Title: Candida albicans UBI3 – Ubiquitin-ribosomal protein eS31 fusion protein [Q5A109]

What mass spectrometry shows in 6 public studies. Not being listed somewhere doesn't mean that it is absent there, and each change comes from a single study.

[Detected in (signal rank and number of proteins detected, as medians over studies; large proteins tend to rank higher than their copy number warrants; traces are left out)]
cultured cells [#97 of 3600 (3 studies, 6 to 340)]
bone marrow-derived macrophages (Mus musculus with Candida albicans) [#680 of 9300 (1 study)]

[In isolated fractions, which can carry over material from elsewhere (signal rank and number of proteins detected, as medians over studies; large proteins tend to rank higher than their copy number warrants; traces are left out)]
biofilm, extracellular vesicles [#37 of 400 (1 study)]
cultured cells, mitochondria [#100 of 2000 (1 study)]